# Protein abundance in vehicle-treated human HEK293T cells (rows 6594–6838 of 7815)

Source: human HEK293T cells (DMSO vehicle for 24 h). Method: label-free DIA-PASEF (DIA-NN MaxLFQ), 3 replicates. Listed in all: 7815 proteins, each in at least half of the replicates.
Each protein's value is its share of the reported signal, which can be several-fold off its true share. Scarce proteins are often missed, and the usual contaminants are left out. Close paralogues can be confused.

| gene | accession | name | abundance (ppm) |
| --- | --- | --- | --- |
| SUFU | Q9UMX1 | Suppressor of fused homolog | 8.5 |
| STBD1 | O95210 | Starch-binding domain-containing protein 1 | 8.5 |
| PPFIBP2 | Q8ND30 | Liprin-beta-2 | 8.5 |
| CAST | P20810 | Calpastatin | 8.5 |
| ROR2 | Q01974 | Tyrosine-protein kinase transmembrane receptor ROR2 | 8.5 |
| DEPDC1B | Q8WUY9 | DEP domain-containing protein 1B | 8.5 |
| MTMR8 | Q96EF0 | Phosphatidylinositol-3,5-bisphosphate 3-phosphatase MTMR8 | 8.5 |
| OGFRL1 | Q5TC84 | Opioid growth factor receptor-like protein 1 | 8.5 |
| SPINT2 | O43291 | Kunitz-type protease inhibitor 2 | 8.5 |
| PLCD3 | Q8N3E9 | 1-phosphatidylinositol 4,5-bisphosphate phosphodiesterase delta-3 | 8.4 |
| NDOR1 | Q9UHB4 | NADPH-dependent diflavin oxidoreductase 1 | 8.4 |
| GCNT1 | Q02742 | Beta-1,3-galactosyl-O-glycosyl-glycoprotein beta-1,6-N-acetylglucosaminyltransferase | 8.4 |
| PPP2R3A | Q06190 | Serine/threonine-protein phosphatase 2A regulatory subunit B'' subunit alpha | 8.4 |
| UQCC2 | Q9BRT2 | Ubiquinol-cytochrome c reductase complex assembly factor 2 | 8.4 |
| TEP1 | Q99973 | Telomerase protein component 1 | 8.4 |
| PANX1 | Q96RD7 | Pannexin-1 | 8.4 |
| TRIM37 | O94972 | E3 ubiquitin-protein ligase TRIM37 | 8.4 |
| CTC1 | Q2NKJ3 | CST complex subunit CTC1 | 8.4 |
| ROMO1 | P60602 | Reactive oxygen species modulator 1 | 8.4 |
| BTBD10 | Q9BSF8 | BTB/POZ domain-containing protein 10 | 8.4 |
| ZNF131 | P52739 | Zinc finger protein 131 | 8.4 |
| CFAP410 | O43822 | Cilia- and flagella-associated protein 410 | 8.4 |
| PDE3B | Q13370 | cGMP-inhibited 3',5'-cyclic phosphodiesterase 3B | 8.4 |
| VPS13B | Q7Z7G8 | Intermembrane lipid transfer protein VPS13B | 8.4 |
| TMEM59 | Q9BXS4 | Transmembrane protein 59 | 8.3 |
| DAB2 | P98082 | Disabled homolog 2 | 8.3 |
| FBXL3 | Q9UKT7 | F-box/LRR-repeat protein 3 | 8.3 |
| RMDN2 | Q96LZ7 | Regulator of microtubule dynamics protein 2 | 8.3 |
| USP37 | Q86T82 | Ubiquitin carboxyl-terminal hydrolase 37 | 8.3 |
| PPP2R3B | Q9Y5P8 | Serine/threonine-protein phosphatase 2A regulatory subunit B'' subunit beta | 8.3 |
| ZBTB24 | O43167 | Zinc finger and BTB domain-containing protein 24 | 8.3 |
| TPGS1 | Q6ZTW0 | Tubulin polyglutamylase complex subunit 1 | 8.3 |
| HMG20A | Q9NP66 | High mobility group protein 20A | 8.3 |
| TCEAL4 | Q96EI5 | Transcription elongation factor A protein-like 4 | 8.3 |
| DGCR2 | P98153 | Integral membrane protein DGCR2/IDD | 8.3 |
| SENP5 | Q96HI0 | Sentrin-specific protease 5 | 8.3 |
| CADM4 | Q8NFZ8 | Cell adhesion molecule 4 | 8.3 |
| CREB5 | Q02930 | Cyclic AMP-responsive element-binding protein 5 | 8.3 |
| CPE | P16870 | Carboxypeptidase E | 8.2 |
| DCAF12 | Q5T6F0 | DDB1- and CUL4-associated factor 12 | 8.2 |
| HEXD | Q8WVB3 | Hexosaminidase D | 8.2 |
| SULT2A1 | Q06520 | Sulfotransferase 2A1 | 8.2 |
| KLHL29 | Q96CT2 | Kelch-like protein 29 | 8.2 |
| RIPK4 | P57078 | Receptor-interacting serine/threonine-protein kinase 4 | 8.2 |
| NUDT6 | P53370 | Nucleoside diphosphate-linked moiety X motif 6 | 8.2 |
| ZNF672 | Q499Z4 | Zinc finger protein 672 | 8.2 |
| UBE2B | P63146 | Ubiquitin-conjugating enzyme E2 B | 8.2 |
| SLC25A38 | Q96DW6 | Mitochondrial glycine transporter | 8.2 |
| RBBP8 | Q99708 | DNA endonuclease RBBP8 | 8.2 |
| GNAZ | P19086 | Guanine nucleotide-binding protein G(z) subunit alpha | 8.2 |
| SIPA1L1 | O43166 | Signal-induced proliferation-associated 1-like protein 1 | 8.2 |
| ZXDC | Q2QGD7 | Zinc finger protein ZXDC | 8.2 |
| ZRANB3 | Q5FWF4 | DNA annealing helicase and endonuclease ZRANB3 | 8.2 |
| DNAJC25 | Q9H1X3 | DnaJ homolog subfamily C member 25 | 8.2 |
| SEZ6L2 | Q6UXD5 | Seizure 6-like protein 2 | 8.2 |
| CCNDBP1 | O95273 | Cyclin-D1-binding protein 1 | 8.1 |
| PRELID1 | Q9Y255 | PRELI domain-containing protein 1, mitochondrial | 8.1 |
| ADIPOR2 | Q86V24 | Adiponectin receptor protein 2 | 8.1 |
| ROGDI | Q9GZN7 | Protein rogdi homolog | 8.1 |
| POLH | Q9Y253 | DNA polymerase eta | 8.1 |
| WDR25 | Q64LD2 | WD repeat-containing protein 25 | 8.1 |
| PFKFB3 | Q16875 | 6-phosphofructo-2-kinase/fructose-2,6-bisphosphatase 3 | 8.1 |
| EIF1AD | Q8N9N8 | Probable RNA-binding protein EIF1AD | 8.1 |
| DENND4B | O75064 | DENN domain-containing protein 4B | 8.1 |
| PPP1R15B | Q5SWA1 | Protein phosphatase 1 regulatory subunit 15B | 8.1 |
| DHRSX | Q8N5I4 | Polyprenol dehydrogenase | 8.1 |
| ZBTB14 | O43829 | Zinc finger and BTB domain-containing protein 14 | 8.1 |
| ZFP91 | Q96JP5 | E3 ubiquitin-protein ligase ZFP91 | 8.1 |
| MGAT4B | Q9UQ53 | Alpha-1,3-mannosyl-glycoprotein 4-beta-N-acetylglucosaminyltransferase B | 8 |
| BCL2L2 | Q92843 | Bcl-2-like protein 2 | 8 |
| SMYD2 | Q9NRG4 | N-lysine methyltransferase SMYD2 | 8 |
| MAP3K6 | O95382 | Mitogen-activated protein kinase kinase kinase 6 | 8 |
| NRP2 | O60462 | Neuropilin-2 | 8 |
| COQ10B | Q9H8M1 | Coenzyme Q-binding protein COQ10 homolog B, mitochondrial | 8 |
| CCDC50 | Q8IVM0 | Coiled-coil domain-containing protein 50 | 8 |
| SMURF1 | Q9HCE7 | E3 ubiquitin-protein ligase SMURF1 | 8 |
| SYK | P43405 | Tyrosine-protein kinase SYK | 8 |
| NIBAN1 | Q9BZQ8 | Protein Niban 1 | 8 |
| SRGAP1 | Q7Z6B7 | SLIT-ROBO Rho GTPase-activating protein 1 | 8 |
| SRSF12 | Q8WXF0 | Serine/arginine-rich splicing factor 12 | 8 |
| SSH2 | Q76I76 | Protein phosphatase Slingshot homolog 2 | 8 |
| ACSL6 | Q9UKU0 | Long-chain-fatty-acid--CoA ligase 6 | 8 |
| DHRS1 | Q96LJ7 | Dehydrogenase/reductase SDR family member 1 | 8 |
| MYO5C | Q9NQX4 | Unconventional myosin-Vc | 8 |
| PLEKHG2 | Q9H7P9 | Pleckstrin homology domain-containing family G member 2 | 8 |
| PRKCE | Q02156 | Protein kinase C epsilon type | 8 |
| CCDC186 | Q7Z3E2 | Coiled-coil domain-containing protein 186 | 8 |
| MICAL2 | O94851 | [F-actin]-monooxygenase MICAL2 | 8 |
| OCLN | Q16625 | Occludin | 7.9 |
| NHLRC3 | Q5JS37 | NHL repeat-containing protein 3 | 7.9 |
| FSAF1 | Q8NDD1 | 40S small subunit processome assembly factor 1 | 7.9 |
| ST3GAL2 | Q16842 | CMP-N-acetylneuraminate-beta-galactosamide-alpha-2,3-sialyltransferase 2 | 7.9 |
| ZNF654 | Q8IZM8 | Zinc finger protein 654 | 7.9 |
| LGALS1 | P09382 | Galectin-1 | 7.9 |
| NCOA3 | Q9Y6Q9 | Nuclear receptor coactivator 3 | 7.9 |
| PLCB4 | Q15147 | 1-phosphatidylinositol 4,5-bisphosphate phosphodiesterase beta-4 | 7.9 |
| MINDY1 | Q8N5J2 | Ubiquitin carboxyl-terminal hydrolase MINDY-1 | 7.9 |
| GPN2 | Q9H9Y4 | GPN-loop GTPase 2 | 7.9 |
| RNF168 | Q8IYW5 | E3 ubiquitin-protein ligase RNF168 | 7.9 |
| HMGCR | P04035 | 3-hydroxy-3-methylglutaryl-coenzyme A reductase | 7.9 |
| TTC3 | P53804 | E3 ubiquitin-protein ligase TTC3 | 7.9 |
| TTC39B | Q5VTQ0 | Tetratricopeptide repeat protein 39B | 7.9 |
| RASA2 | Q15283 | Ras GTPase-activating protein 2 | 7.9 |
| GSTM4 | Q03013 | Glutathione S-transferase Mu 4 | 7.9 |
| EPC1 | Q9H2F5 | Enhancer of polycomb homolog 1 | 7.9 |
| AIG1 | Q9NVV5 | Androgen-induced gene 1 protein | 7.9 |
| DCBLD1 | Q8N8Z6 | Discoidin, CUB and LCCL domain-containing protein 1 | 7.9 |
| PNPLA2 | Q96AD5 | Patatin-like phospholipase domain-containing protein 2 | 7.9 |
| NOP16 | Q9Y3C1 | Nucleolar protein 16 | 7.9 |
| GNA12 | Q03113 | Guanine nucleotide-binding protein subunit alpha-12 | 7.9 |
| ASAP3 | Q8TDY4 | Arf-GAP with SH3 domain, ANK repeat and PH domain-containing protein 3 | 7.9 |
| TMEM41B | Q5BJD5 | Transmembrane protein 41B | 7.9 |
| RPGRIP1L | Q68CZ1 | Protein fantom | 7.9 |
| ZNF696 | Q9H7X3 | Zinc finger protein 696 | 7.8 |
| SNAPC3 | Q92966 | snRNA-activating protein complex subunit 3 | 7.8 |
| SNX11 | Q9Y5W9 | Sorting nexin-11 | 7.8 |
| FLVCR1 | Q9Y5Y0 | Choline/ethanolamine transporter FLVCR1 | 7.8 |
| ARHGAP26 | Q9UNA1 | Rho GTPase-activating protein 26 | 7.8 |
| HOXA5 | P20719 | Homeobox protein Hox-A5 | 7.8 |
| R3HCC1L | Q7Z5L2 | Coiled-coil domain-containing protein R3HCC1L | 7.8 |
| PSEN2 | P49810 | Presenilin-2 | 7.8 |
| WHAMM | Q8TF30 | WASP homolog-associated protein with actin, membranes and microtubules | 7.8 |
| PIGA | P37287 | Phosphatidylinositol N-acetylglucosaminyltransferase subunit A | 7.8 |
| BEND7 | Q8N7W2 | BEN domain-containing protein 7 | 7.8 |
| STOML1 | Q9UBI4 | Stomatin-like protein 1 | 7.8 |
| TMOD2 | Q9NZR1 | Tropomodulin-2 | 7.8 |
| TAP2 | Q03519 | Antigen peptide transporter 2 | 7.8 |
| GLIPR2 | Q9H4G4 | Golgi-associated plant pathogenesis-related protein 1 | 7.8 |
| MEGF8 | Q7Z7M0 | Multiple epidermal growth factor-like domains protein 8 | 7.8 |
| PALM3 | A6NDB9 | Paralemmin-3 | 7.8 |
| IFT70A | Q86WT1 | Intraflagellar transport protein 70A | 7.8 |
| GAREM1 | Q9H706 | GRB2-associated and regulator of MAPK protein 1 | 7.8 |
| GMIP | Q9P107 | GEM-interacting protein | 7.8 |
| MLLT6 | P55198 | Protein AF-17 | 7.8 |
| ZNF623 | O75123 | Zinc finger protein 623 | 7.8 |
| ANKRD54 | Q6NXT1 | Ankyrin repeat domain-containing protein 54 | 7.8 |
| MTBP | Q96DY7 | Mdm2-binding protein | 7.8 |
| ITM2C | Q9NQX7 | Integral membrane protein 2C | 7.8 |
| ONECUT2 | O95948 | One cut domain family member 2 | 7.8 |
| SPIN4 | Q56A73 | Spindlin-4 | 7.8 |
| STAMBPL1 | Q96FJ0 | AMSH-like protease | 7.8 |
| ZCCHC14 | Q8WYQ9 | Zinc finger CCHC domain-containing protein 14 | 7.7 |
| TULP3 | O75386 | Tubby-related protein 3 | 7.7 |
| TCF3 | P15923 | Transcription factor E2-alpha | 7.7 |
| TMEM120B | A0PK00 | Transmembrane protein 120B | 7.7 |
| FCHSD1 | Q86WN1 | F-BAR and double SH3 domains protein 1 | 7.7 |
| RNF149 | Q8NC42 | E3 ubiquitin-protein ligase RNF149 | 7.7 |
| TCAIM | Q8N3R3 | T-cell activation inhibitor, mitochondrial | 7.7 |
| SPIN2B | Q9BPZ2 | Spindlin-2B | 7.7 |
| CASP10 | Q92851 | Caspase-10 | 7.7 |
| SLC38A3 | Q99624 | Sodium-coupled neutral amino acid transporter 3 | 7.7 |
| MEX3D | Q86XN8 | RNA-binding protein MEX3D | 7.7 |
| ARID5B | Q14865 | AT-rich interactive domain-containing protein 5B | 7.7 |
| POLL | Q9UGP5 | DNA polymerase lambda | 7.7 |
| CSGALNACT2 | Q8N6G5 | Chondroitin sulfate N-acetylgalactosaminyltransferase 2 | 7.7 |
| MRNIP | Q6NTE8 | MRN complex-interacting protein | 7.7 |
| MTRF1 | O75570 | Peptide chain release factor 1, mitochondrial | 7.7 |
| AKAP7 | Q9P0M2 | A-kinase anchor protein 7 isoform gamma | 7.7 |
| MAST3 | O60307 | Microtubule-associated serine/threonine-protein kinase 3 | 7.6 |
| RNF167 | Q9H6Y7 | E3 ubiquitin-protein ligase RNF167 | 7.6 |
| DTNB | O60941 | Dystrobrevin beta | 7.6 |
| NQO1 | P15559 | NAD(P)H dehydrogenase [quinone] 1 | 7.6 |
| ADARB1 | P78563 | Double-stranded RNA-specific editase 1 | 7.6 |
| PIPSL | A2A3N6 | Putative PIP5K1A and PSMD4-like protein | 7.6 |
| TPST1 | O60507 | Protein-tyrosine sulfotransferase 1 | 7.6 |
| GYG2 | O15488 | Glycogenin-2 | 7.6 |
| PRELID3B | Q9Y3B1 | PRELI domain containing protein 3B | 7.6 |
| LRRC4B | Q9NT99 | Leucine-rich repeat-containing protein 4B | 7.6 |
| THEMIS2 | Q5TEJ8 | Protein THEMIS2 | 7.6 |
| GADD45GIP1 | Q8TAE8 | Large ribosomal subunit protein mL64 | 7.6 |
| KDM4C | Q9H3R0 | Lysine-specific demethylase 4C | 7.6 |
| CRYL1 | Q9Y2S2 | Lambda-crystallin homolog | 7.6 |
| DGAT1 | O75907 | Diacylglycerol O-acyltransferase 1 | 7.6 |
| INTS15 | Q96N11 | Integrator complex subunit 15 | 7.6 |
| HYAL2 | Q12891 | Hyaluronidase-2 | 7.6 |
| ZNF219 | Q9P2Y4 | Zinc finger protein 219 | 7.6 |
| ZNF526 | Q8TF50 | Zinc finger protein 526 | 7.6 |
| NMNAT3 | Q96T66 | Nicotinamide/nicotinic acid mononucleotide adenylyltransferase 3 | 7.5 |
| ZSWIM7 | Q19AV6 | Zinc finger SWIM domain-containing protein 7 | 7.5 |
| TTC7A | Q9ULT0 | Tetratricopeptide repeat protein 7A | 7.5 |
| ANKRD16 | Q6P6B7 | Ankyrin repeat domain-containing protein 16 | 7.5 |
| MTRF1L | Q9UGC7 | Peptide chain release factor 1-like, mitochondrial | 7.5 |
| SLC35C2 | Q9NQQ7 | Solute carrier family 35 member C2 | 7.5 |
| PPP1R3D | O95685 | Protein phosphatase 1 regulatory subunit 3D | 7.5 |
| IL17RA | Q96F46 | Interleukin-17 receptor A | 7.5 |
| IKBKG | Q9Y6K9 | NF-kappa-B essential modulator | 7.5 |
| MERTK | Q12866 | Tyrosine-protein kinase Mer | 7.5 |
| DIPK1A | Q5T7M9 | Divergent protein kinase domain 1A | 7.5 |
| ERCC5 | P28715 | DNA excision repair protein ERCC-5 | 7.5 |
| CDR2 | Q01850 | Cerebellar degeneration-related protein 2 | 7.5 |
| TINF2 | Q9BSI4 | TERF1-interacting nuclear factor 2 | 7.5 |
| MIER3 | Q7Z3K6 | Mesoderm induction early response protein 3 | 7.5 |
| RGS10 | O43665 | Regulator of G-protein signaling 10 | 7.5 |
| C2CD2L | O14523 | Phospholipid transfer protein C2CD2L | 7.5 |
| ENOX2 | Q16206 | Ecto-NOX disulfide-thiol exchanger 2 | 7.4 |
| DOP1B | Q9Y3R5 | Protein DOP1B | 7.4 |
| DOP1A | Q5JWR5 | Protein DOP1A | 7.4 |
| SWSAP1 | Q6NVH7 | ATPase SWSAP1 | 7.4 |
| PER1 | O15534 | Period circadian protein homolog 1 | 7.4 |
| L1RE1 | Q9UN81 | LINE-1 retrotransposable element ORF1 protein | 7.4 |
| LRP6 | O75581 | Low-density lipoprotein receptor-related protein 6 | 7.4 |
| SLC9A6 | Q92581 | Sodium/hydrogen exchanger 6 | 7.4 |
| MAPKAPK5 | Q8IW41 | MAP kinase-activated protein kinase 5 | 7.4 |
| SLC20A2 | Q08357 | Sodium-dependent phosphate transporter 2 | 7.4 |
| DOLK | Q9UPQ8 | Dolichol kinase | 7.4 |
| DIP2C | Q9Y2E4 | Disco-interacting protein 2 homolog C | 7.4 |
| KATNBL1 | Q9H079 | KATNB1-like protein 1 | 7.4 |
| STRADB | Q9C0K7 | STE20-related kinase adapter protein beta | 7.4 |
| TMA16 | Q96EY4 | Translation machinery-associated protein 16 | 7.4 |
| CCDC174 | Q6PII3 | Coiled-coil domain-containing protein 174 | 7.4 |
| CCNL1 | Q9UK58 | Cyclin-L1 | 7.4 |
| ZNF711 | Q9Y462 | Zinc finger protein 711 | 7.4 |
| JPT2 | Q9H910 | Jupiter microtubule associated homolog 2 | 7.4 |
| FANCB | Q8NB91 | Fanconi anemia group B protein | 7.4 |
| TRIM21 | P19474 | E3 ubiquitin-protein ligase TRIM21 | 7.4 |
| ASF1B | Q9NVP2 | Histone chaperone ASF1B | 7.4 |
| KAT2B | Q92831 | Histone acetyltransferase KAT2B | 7.4 |
| RANBP17 | Q9H2T7 | Ran-binding protein 17 | 7.4 |
| SNX19 | Q92543 | Sorting nexin-19 | 7.4 |
| ZNF358 | Q9NW07 | Zinc finger protein 358 | 7.3 |
| DEAF1 | O75398 | Deformed epidermal autoregulatory factor 1 homolog | 7.3 |
| BLTP2 | Q14667 | Bridge-like lipid transfer protein family member 2 | 7.3 |
| DNAJB2 | P25686 | DnaJ homolog subfamily B member 2 | 7.3 |
| UXS1 | Q8NBZ7 | UDP-glucuronic acid decarboxylase 1 | 7.3 |
| ZCCHC7 | Q8N3Z6 | Zinc finger CCHC domain-containing protein 7 | 7.3 |
| ALMS1 | Q8TCU4 | Centrosome-associated protein ALMS1 | 7.3 |
| GMPR | P36959 | GMP reductase 1 | 7.3 |
| IRS2 | Q9Y4H2 | Insulin receptor substrate 2 | 7.3 |
| NR3C2 | P08235 | Mineralocorticoid receptor | 7.3 |
| ELF2 | Q15723 | ETS-related transcription factor Elf-2 | 7.3 |
| PLK4 | O00444 | Serine/threonine-protein kinase PLK4 | 7.3 |
| MAF | O75444 | Transcription factor Maf | 7.3 |
| CEP128 | Q6ZU80 | Centrosomal protein of 128 kDa | 7.3 |
| PROX1 | Q92786 | Prospero homeobox protein 1 | 7.3 |
| MSANTD2 | Q6P1R3 | Myb/SANT-like DNA-binding domain-containing protein 2 | 7.3 |
| MTCL2 | O94964 | Microtubule cross-linking factor 2 | 7.2 |
| ZNF324 | O75467 | Zinc finger protein 324A | 7.2 |
| PNMA1 | Q8ND90 | Paraneoplastic antigen Ma1 | 7.2 |
| PCDH9 | Q9HC56 | Protocadherin-9 | 7.2 |
| AMD1 | P17707 | S-adenosylmethionine decarboxylase proenzyme | 7.2 |
| ENTPD5 | O75356 | Nucleoside diphosphate phosphatase ENTPD5 | 7.2 |
| COBLL1 | Q53SF7 | Cordon-bleu protein-like 1 | 7.2 |
| ZNF449 | Q6P9G9 | Zinc finger protein 449 | 7.2 |
| NDE1 | Q9NXR1 | Nuclear distribution protein nudE homolog 1 | 7.2 |
| KCTD18 | Q6PI47 | BTB/POZ domain-containing protein KCTD18 | 7.2 |